== Dystrophin, isoforms A/C/F/G/H (Dys), Drosophila melanogaster ==

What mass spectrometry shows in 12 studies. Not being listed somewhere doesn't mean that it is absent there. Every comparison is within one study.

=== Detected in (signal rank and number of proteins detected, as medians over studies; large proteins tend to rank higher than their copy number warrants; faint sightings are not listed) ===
* preblastoderm embryo extract; rank 1100 of 2500 (1 study)
* S2R+ cells; rank 1700 of 4200 (1 study)
* head; rank 2200 of 4600 (4 studies, 670 to 2800)
* midgut; rank 1700 of 2400 (1 study)
* prepupa; rank 3000 of 6900 (1 study)
* larva; rank 2800 of 5000 (1 study)

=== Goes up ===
* fat body of third instar Drosophila melanogaster larvae; POLγ exonuclease-deficient mtDNA mutator vs tamas wild-type control: 1.5-fold (n=4)
* indirect flight muscles of adult Drosophila melanogaster; salm knockdown vs wild type: 1.7-fold (n=2)

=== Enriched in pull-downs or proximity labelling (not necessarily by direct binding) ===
* anti-GFP pull-downs from Drosophila S2 cells vs anti-GFP pull-downs from Drosophila S2 cells expressing GFP; detour:GFP pull-down vs GFP alone: quantified only in detour:GFP (n=3)
* anti-GFP pull-downs from salivary glands of third instar Drosophila melanogaster larvae; MIM-Emerald pull-down vs yw control pull-down: 5-fold (n=4)